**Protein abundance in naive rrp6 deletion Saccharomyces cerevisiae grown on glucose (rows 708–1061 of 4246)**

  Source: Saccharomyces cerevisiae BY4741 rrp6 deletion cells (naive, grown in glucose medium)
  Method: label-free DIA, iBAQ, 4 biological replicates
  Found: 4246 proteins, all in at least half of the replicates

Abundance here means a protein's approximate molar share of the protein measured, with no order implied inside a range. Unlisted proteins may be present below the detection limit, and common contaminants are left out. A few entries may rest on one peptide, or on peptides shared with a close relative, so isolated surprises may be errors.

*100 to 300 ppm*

| gene | name |
| --- | --- |
| ADE16 | Bifunctional purine biosynthesis protein ADE16 |
| ADE2 | Phosphoribosylaminoimidazole carboxylase |
| ARC35 | Actin-related protein 2/3 complex subunit 2 |
| ARI1 | NADPH-dependent aldehyde reductase ARI1 |
| ATP7 | ATP synthase subunit d, mitochondrial |
| BCY1 | cAMP-dependent protein kinase regulatory subunit |
| CAP1 | F-actin-capping protein subunit alpha |
| DPL1 | Sphingosine-1-phosphate lyase |
| EMC2 | ER membrane protein complex subunit 2 |
| ERG27 | 3-keto-steroid reductase ERG27 |
| ERG3 | Delta(7)-sterol 5(6)-desaturase ERG3 |
| GCN1 | eIF-2-alpha kinase activator GCN1 |
| GCN20 | Protein GCN20 |
| GIM3 | Prefoldin subunit 4 |
| GPP2 | Glycerol-1-phosphate phosphohydrolase 2 |
| GRE3 | NADPH-dependent aldose reductase GRE3 |
| HEM2 | Delta-aminolevulinic acid dehydratase |
| IMP4 | U3 small nucleolar ribonucleoprotein protein IMP4 |
| LSB3 | LAS seventeen-binding protein 3 |
| LSM7 | LSM complex subunit LSM7 |
| MAP2 | Methionine aminopeptidase 2 |
| MCA1 | Metacaspase-1 |
| MCK1 | Protein kinase MCK1 |
| MDH3 | Malate dehydrogenase, peroxisomal |
| MMS2 | Ubiquitin-conjugating enzyme variant MMS2 |
| MRI1 | Methylthioribose-1-phosphate isomerase |
| NIP7 | 60S ribosome subunit biogenesis protein NIP7 |
| NPA3 | GPN-loop GTPase 1 |
| NRD1 | Protein NRD1 |
| PFD1 | Prefoldin subunit 1 |
| PRS5 | Ribose-phosphate pyrophosphokinase 5 |
| PRX1 | Peroxiredoxin PRX1, mitochondrial |
| RET2 | Coatomer subunit delta |
| RLP7 | Ribosome biogenesis protein RLP7 |
| RPA34 | DNA-directed RNA polymerase I subunit RPA34 |
| RPS14B | Small ribosomal subunit protein uS11B |
| RVS167 | Reduced viability upon starvation protein 167 |
| SEC24 | Protein transport protein SEC24 |
| SEC26 | Coatomer subunit beta |
| SEC28 | Coatomer subunit epsilon |
| SRP14 | Signal recognition particle subunit SRP14 |
| SRP21 | Signal recognition particle subunit SRP21 |
| SUA7 | Transcription initiation factor IIB |
| TAF14 | Transcription initiation factor TFIID subunit 14 |
| THO1 | Protein THO1 |
| TMA16 | Translation machinery-associated protein 16 |
| TPA1 | Prolyl 3,4-dihydroxylase TPA1 |
| UTP23 | rRNA-processing protein UTP23 |
| YTM1 | Ribosome biogenesis protein YTM1 |

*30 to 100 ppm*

| gene | protein |
| --- | --- |
| AAP1 | Alanine/arginine aminopeptidase |
| ABP140 | tRNA(Thr) (cytosine(32)-N(3))-methyltransferase |
| ACP1 | Acyl carrier protein, mitochondrial |
| ADE8 | Phosphoribosylglycinamide formyltransferase |
| AIM29 | Altered inheritance rate of mitochondria protein 29 |
| AIM9 | Altered inheritance of mitochondria protein 9, mitochondrial |
| ALB1 | Ribosome biogenesis protein ALB1 |
| ALE1 | Lysophospholipid acyltransferase |
| ALT1 | Alanine aminotransferase, mitochondrial |
| APD1 | Actin patches distal protein 1 |
| APE2 | Aminopeptidase 2, mitochondrial |
| ARC18 | Actin-related protein 2/3 complex subunit 3 |
| ARC19 | Actin-related protein 2/3 complex subunit 4 |
| ARD1 | N-terminal acetyltransferase A complex catalytic subunit ARD1 |
| ARG4 | Argininosuccinate lyase |
| ARL1 | ADP-ribosylation factor-like protein 1 |
| ATO3 | Ammonia transport outward protein 3 |
| ATP16 | ATP synthase subunit delta, mitochondrial |
| ATP3 | ATP synthase subunit gamma, mitochondrial |
| ATP4 | ATP synthase subunit 4, mitochondrial |
| BBC1 | Myosin tail region-interacting protein MTI1 |
| BRE5 | UBP3-associated protein BRE5 |
| BUD20 | Bud site selection protein 20 |
| CAB4 | Phosphopantetheine adenylyltransferase |
| CAJ1 | Protein CAJ1 |
| CAP2 | F-actin-capping protein subunit beta |
| CBC2 | Nuclear cap-binding protein subunit 2 |
| CBF1 | Centromere-binding protein 1 |
| CDC11 | Cell division control protein 11 |
| CDC21 | Thymidylate synthase |
| CDC28 | Cyclin-dependent kinase 1 |
| CDC36 | General negative regulator of transcription subunit 2 |
| CDC73 | Cell division control protein 73 |
| CIR1 | Probable electron transfer flavoprotein subunit beta |
| CKB2 | Casein kinase II subunit beta' |
| CNS1 | Hsp70/Hsp90 co-chaperone CNS1 |
| COR1 | Cytochrome b-c1 complex subunit 1, mitochondrial |
| COX17 | Cytochrome c oxidase copper chaperone |
| COX4 | Cytochrome c oxidase subunit 4, mitochondrial |
| COX6 | Cytochrome c oxidase subunit 6, mitochondrial |
| CPP1 | Lipid-anchored plasma membrane protein CPP1 |
| CSL4 | Exosome complex component CSL4 |
| CSR1 | Phosphatidylinositol transfer protein CSR1 |
| CST6 | ATF/CREB activator 2 |
| CUB1 | Cu(2+) suppressing and bleomycin sensitive protein 1 |
| CYB5 | Cytochrome b5 |
| CYC1 | Cytochrome c isoform 1 |
| DDP1 | Diphosphoinositol polyphosphate phosphohydrolase DDP1 |
| DDR48 | Stress protein DDR48 |
| DID2 | Vacuolar protein-sorting-associated protein 46 |
| DIM1 | Dimethyladenosine transferase |
| DOM34 | Protein DOM34 |
| DOT5 | Peroxiredoxin DOT5 |
| DRE2 | Fe-S cluster assembly protein DRE2 |
| EBP2 | rRNA-processing protein EBP2 |
| ECM1 | Shuttling pre-60S factor ECM1 |
| EDE1 | EH domain-containing and endocytosis protein 1 |
| EFG1 | rRNA-processing protein EFG1 |
| ELO3 | Fatty acid elongase 3 |
| EMC4 | ER membrane protein complex subunit 4 |
| EMP24 | Endosomal protein P24B |
| EMP47 | Protein EMP47 |
| END3 | Actin cytoskeleton-regulatory complex protein END3 |
| ENP1 | Essential nuclear protein 1 |
| ENT3 | Epsin-3 |
| ERG26 | Sterol-4-alpha-carboxylate 3-dehydrogenase ERG26, decarboxylating |
| ERG4 | Delta(24(24(1)))-sterol reductase ERG4 |
| ERO1 | Endoplasmic oxidoreductin-1 |
| ERV46 | ER-derived vesicles protein ERV46 |
| ETR1 | Enoyl-[acyl-carrier-protein] reductase, mitochondrial |
| ETT1 | Enhancer of translation termination 1 |
| EXG1 | Glucan 1,3-beta-glucosidase I/II |
| EXO84 | Exocyst complex component EXO84 |
| FAA1 | Long-chain-fatty-acid--CoA ligase 1 |
| FAP7 | Adenylate kinase isoenzyme 6 homolog FAP7 |
| FES1 | Hsp70 nucleotide exchange factor FES1 |
| FET3 | Iron transport multicopper oxidase FET3 |
| FKS1 | 1,3-beta-glucan synthase component FKS1 |
| FMP52 | Protein FMP52, mitochondrial |
| FOL2 | GTP cyclohydrolase 1 |
| FYV7 | rRNA-processing protein FYV7 |
| GAS3 | Probable 1,3-beta-glucanosyltransferase GAS3 |
| GBP2 | Serine/arginine (SR)-type shuttling mRNA binding protein GBP2 |
| GCV1 | Aminomethyltransferase, mitochondrial |
| GDA1 | Guanosine-diphosphatase |
| GEP4 | Phosphatidylglycerophosphatase GEP4, mitochondrial |
| GGA2 | ADP-ribosylation factor-binding protein GGA2 |
| GIR2 | Protein GIR2 |
| GLC8 | Protein GLC8 |
| GLO2 | Hydroxyacylglutathione hydrolase, cytoplasmic isozyme |
| GLO3 | ADP-ribosylation factor GTPase-activating protein GLO3 |
| GON7 | EKC/KEOPS complex subunit GON7 |
| GRE2 | NADPH-dependent methylglyoxal reductase GRE2 |
| GRH1 | GRASP65 homolog protein 1 |
| GSH2 | Glutathione synthetase GSH2 |
| GSP1 | GTP-binding nuclear protein GSP1/CNR1 |
| HEK2 | Heterogeneous nuclear rnp K-like protein 2 |
| HEM1 | 5-aminolevulinate synthase, mitochondrial |
| HEM13 | Oxygen-dependent coproporphyrinogen-III oxidase |
| HEM15 | Ferrochelatase, mitochondrial |
| HGH1 | Protein HGH1 |
| HIS5 | Histidinol-phosphate aminotransferase |
| HIS7 | Imidazole glycerol phosphate synthase hisHF |
| HMT1 | Protein arginine N-methyltransferase 1 |
| HOG1 | Mitogen-activated protein kinase HOG1 |
| HOM3 | Aspartokinase |
| HPM1 | Histidine protein methyltransferase 1 |
| HRT1 | RING-box protein HRT1 |
| HSP26 | Heat shock protein 26 |
| IGO1 | mRNA stability protein IGO1 |
| IMP3 | U3 small nucleolar ribonucleoprotein protein IMP3 |
| IRC22 | Increased recombination centers protein 22 |
| IRC24 | Benzil reductase ((S)-benzoin forming) IRC24 |
| ISD11 | Protein ISD11 |
| KAP95 | Importin subunit beta-1 |
| KGD1 | 2-oxoglutarate dehydrogenase, mitochondrial |
| KHA1 | K(+)/H(+) antiporter 1 |
| KOG1 | Target of rapamycin complex 1 subunit KOG1 |
| KRE2 | Glycolipid 2-alpha-mannosyltransferase |
| KRE33 | RNA cytidine acetyltransferase |
| KRE6 | Beta-glucan synthesis-associated protein KRE6 |
| KRI1 | Protein KRI1 |
| KTR3 | Probable mannosyltransferase KTR3 |
| LAP3 | Cysteine proteinase 1, mitochondrial |
| LCB1 | Serine palmitoyltransferase 1 |
| LCL2 | Long chronological lifespan protein 2 |
| LPX1 | Peroxisomal membrane protein LPX1 |
| LSG1 | Large subunit GTPase 1 |
| LSM12 | Protein LSM12 |
| LSM2 | LSM complex subunit LSM2 |
| LYS2 | L-2-aminoadipate reductase |
| LYS4 | Homoaconitase, mitochondrial |
| MAK11 | Protein MAK11 |
| MAM33 | Mitochondrial acidic protein MAM33 |
| MCY1 | Putative mitochondrial cysteine synthase |
| MET14 | Adenylyl-sulfate kinase |
| MET22 | 3'(2'),5'-bisphosphate nucleotidase |
| MGM101 | Mitochondrial genome maintenance protein MGM101 |
| MNN2 | Alpha-1,2-mannosyltransferase MNN2 |
| MNP1 | Large ribosomal subunit protein bL12m |
| MTC1 | Maintenance of telomere capping protein 1 |
| MTD1 | Methylenetetrahydrofolate dehydrogenase [NAD(+)] |
| MTR4 | ATP-dependent RNA helicase DOB1 |
| NAB3 | Nuclear polyadenylated RNA-binding protein 3 |
| NAB6 | RNA-binding protein NAB6 |
| NAN1 | NET1-associated nuclear protein 1 |
| NAS6 | Probable 26S proteasome regulatory subunit p28 |
| NAT1 | N-terminal acetyltransferase A complex subunit NAT1 |
| NBP2 | NAP1-binding protein 2 |
| NCS6 | Cytoplasmic tRNA 2-thiolation protein 1 |
| NFS1 | Cysteine desulfurase, mitochondrial |
| NFU1 | NifU-like protein, mitochondrial |
| NOG2 | Nucleolar GTP-binding protein 2 |
| NOP4 | Nucleolar protein 4 |
| NPL6 | Chromatin structure-remodeling complex subunit RSC7 |
| NSA2 | Ribosome biogenesis protein NSA2 |
| NSP1 | Nucleoporin NSP1 |
| NUP2 | Nucleoporin NUP2 |
| NUP57 | Nucleoporin NUP57 |
| OCA1 | Putative tyrosine-protein phosphatase OCA1 |
| OLE1 | Acyl-CoA desaturase 1 |
| OM14 | Mitochondrial outer membrane protein OM14 |
| OST2 | Dolichyl-diphosphooligosaccharide--protein glycosyltransferase subunit OST2 |
| PAC10 | Prefoldin subunit 3 |
| PAN1 | Actin cytoskeleton-regulatory complex protein PAN1 |
| PAN5 | 2-dehydropantoate 2-reductase |
| PBI2 | Protease B inhibitor 2 |
| PBP1 | PAB1-binding protein 1 |
| PBP4 | Protein PBP4 |
| PCM1 | Phosphoacetylglucosamine mutase |
| PGA2 | Processing of GAS1 and ALP protein 2 |
| PHB1 | Prohibitin-1 |
| PHO13 | 4-nitrophenylphosphatase |
| PHO8 | Repressible alkaline phosphatase |
| PHO86 | Inorganic phosphate transporter PHO86 |
| PIN3 | [PSI+] inducibility protein 3 |
| PMT1 | Dolichyl-phosphate-mannose--protein mannosyltransferase 1 |
| PMT2 | Dolichyl-phosphate-mannose--protein mannosyltransferase 2 |
| PMU1 | Probable phosphoglycerate mutase PMU1 |
| PNO1 | Pre-rRNA-processing protein PNO1 |
| PNP1 | Purine nucleoside phosphorylase |
| POB3 | FACT complex subunit POB3 |
| POC4 | Proteasome chaperone 4 |
| PPX1 | Polyphosphatase |
| PRD1 | Saccharolysin |
| PRE4 | Proteasome subunit beta type-7 |
| PRO1 | Glutamate 5-kinase |
| PRS4 | Ribose-phosphate pyrophosphokinase 4 |
| PSG1 | PMA1 stabilization in the Golgi protein 1 |
| PTC2 | Protein phosphatase 2C homolog 2 |
| PUF6 | Pumilio homology domain family member 6 |
| PUT2 | Delta-1-pyrroline-5-carboxylate dehydrogenase, mitochondrial |
| QRI1 | UDP-N-acetylglucosamine pyrophosphorylase |
| REI1 | Cytoplasmic 60S subunit biogenesis factor REI1 |
| RFC1 | Replication factor C subunit 1 |
| RFC2 | Replication factor C subunit 2 |
| RFC3 | Replication factor C subunit 3 |
| RHO3 | GTP-binding protein RHO3 |
| RIO2 | Serine/threonine-protein kinase RIO2 |
| ROT1 | Protein ROT1 |
| RPB11 | DNA-directed RNA polymerase II subunit RPB11 |
| RPB2 | DNA-directed RNA polymerase II subunit RPB2 |
| RPB4 | DNA-directed RNA polymerase II subunit RPB4 |
| RPB7 | DNA-directed RNA polymerase II subunit RPB7 |
| RPC17 | DNA-directed RNA polymerase III subunit RPC9 |
| RPC31 | DNA-directed RNA polymerase III subunit RPC7 |
| RPF1 | Ribosome production factor 1 |
| RPF2 | Ribosome biogenesis protein RPF2 |
| RPL21B | Large ribosomal subunit protein eL21B |
| RPL31B | Large ribosomal subunit protein eL31B |
| RPL36A | Large ribosomal subunit protein eL36A |
| RPL7B | Large ribosomal subunit protein uL30B |
| RPN3 | 26S proteasome regulatory subunit RPN3 |
| RPN5 | 26S proteasome regulatory subunit RPN5 |
| RPO21 | DNA-directed RNA polymerase II subunit RPB1 |
| RRP15 | Ribosomal RNA-processing protein 15 |
| RRP3 | ATP-dependent rRNA helicase RRP3 |
| RRS1 | Regulator of ribosome biosynthesis |
| RSA3 | Ribosome assembly protein 3 |
| RSC8 | Chromatin structure-remodeling complex protein RSC8 |
| RSP5 | E3 ubiquitin-protein ligase RSP5 |
| RTT102 | Regulator of Ty1 transposition protein 102 |
| SAS10 | Something about silencing protein 10 |
| SBH1 | Protein transport protein SBH1 |
| SCJ1 | DnaJ-related protein SCJ1 |
| SCW4 | Probable family 17 glucosidase SCW4 |
| SDS22 | Protein phosphatase 1 regulatory subunit SDS22 |
| SEC18 | Vesicular-fusion protein SEC18 |
| SEC66 | Translocation protein SEC66 |
| SEC72 | Translocation protein SEC72 |
| SEH1 | Nucleoporin SEH1 |
| SER2 | Phosphoserine phosphatase |
| SFH5 | Phosphatidylinositol transfer protein SFH5 |
| SHE10 | Outer spore wall assembly protein SHE10 |
| SHS1 | Seventh homolog of septin 1 |
| SLA2 | Protein SLA2 |
| SLC1 | 1-acyl-sn-glycerol-3-phosphate acyltransferase |
| SLX9 | Ribosome biogenesis protein SLX9 |
| SMI1 | Cell wall assembly regulator SMI1 |
| SNC2 | Synaptobrevin homolog 2 |
| SNF7 | Vacuolar-sorting protein SNF7 |
| SOL2 | 6-phosphogluconolactonase-like protein 2 |
| SPN1 | Transcription factor SPN1 |
| SPT4 | Transcription elongation factor SPT4 |
| SPT5 | Transcription elongation factor SPT5 |
| SQT1 | Ribosome assembly protein SQT1 |
| SRP54 | Signal recognition particle subunit SRP54 |
| SSA4 | Heat shock protein SSA4 |
| SSD1 | Protein SSD1 |
| SSE2 | Heat shock protein homolog SSE2 |
| SSH1 | Sec sixty-one protein homolog |
| SSO1 | Protein SSO1 |
| SSO2 | Protein SSO2 |
| SSP120 | Protein SSP120 |
| STE24 | CAAX prenyl protease 1 |
| SVF1 | Ceramide-binding protein SVF1 |
| SWP1 | Dolichyl-diphosphooligosaccharide--protein glycosyltransferase subunit SWP1 |
| TAF9 | SAGA complex/transcription factor TFIID complex subunit TAF9 |
| TAN1 | tRNA acetyltransferase TAN1 |
| TCB3 | Tricalbin-3 |
| TIM10 | Mitochondrial import inner membrane translocase subunit TIM10 |
| TIM23 | Mitochondrial import inner membrane translocase subunit TIM23 |
| TIM44 | Mitochondrial import inner membrane translocase subunit TIM44 |
| TIM50 | Mitochondrial import inner membrane translocase subunit TIM50 |
| TOH1 | Probable circularly permuted 1,3-beta-glucanase YJL171C |
| TOM20 | Mitochondrial import receptor subunit TOM20 |
| TRM1 | tRNA (guanine(26)-N(2))-dimethyltransferase, mitochondrial |
| TRM11 | tRNA (guanine(10)-N(2))-methyltransferase |
| TRM8 | tRNA (guanine-N(7)-)-methyltransferase |
| TRM82 | tRNA (guanine-N(7)-)-methyltransferase non-catalytic subunit TRM82 |
| TRX3 | Thioredoxin-3, mitochondrial |
| TSR4 | 20S rRNA accumulation protein 4 |
| TUB3 | Tubulin alpha-3 chain |
| TUM1 | Thiosulfate sulfurtransferase TUM1 |
| TWF1 | Twinfilin-1 |
| UBC4 | Ubiquitin-conjugating enzyme E2 4 |
| UBC9 | SUMO-conjugating enzyme UBC9 |
| UTH1 | Probable secreted beta-glucosidase UTH1 |
| UTP15 | U3 small nucleolar RNA-associated protein 15 |
| UTP4 | U3 small nucleolar RNA-associated protein 4 |
| UTR2 | Congo red hypersensitive protein 2 |
| UTR4 | Enolase-phosphatase E1 |
| VAC8 | Vacuolar protein 8 |
| VMA3 | V-type proton ATPase subunit c |
| VMA9 | V-type proton ATPase subunit e |
| XRN1 | 5'-3' exoribonuclease 1 |
| YBR085C-A | Uncharacterized protein YBR085C-A |
| YCR090C | UPF0587 protein YCR090C |
| YDL012C | Lipid-anchored protein YDL012C |
| YDL086W | Putative carboxymethylenebutenolidase |
| YET3 | Endoplasmic reticulum transmembrane protein 3 |
| YGK1 | 5'-deoxynucleotidase YGK1 |
| YGL039W | Putative uncharacterized oxidoreductase YGL039W |
| YIP3 | Prenylated Rab acceptor 1 |
| YJL055W | LOG family protein YJL055W |
| YJL068C | S-formylglutathione hydrolase |
| YJU3 | Monoglyceride lipase |
| YKR018C | IML2-like protein YKR018C |
| YMR027W | Damage-control phosphatase YMR027W |
| YNL108C | Uncharacterized protein YNL108C |
| YPR148C | Uncharacterized protein YPR148C |
| YPR172W | Pyridoxamine 5'-phosphate oxidase homolog |
| YPT52 | GTP-binding protein YPT52 |
| YRA2 | RNA annealing protein YRA2 |
| ZRC1 | Vacuolar zinc transporter ZRC1 |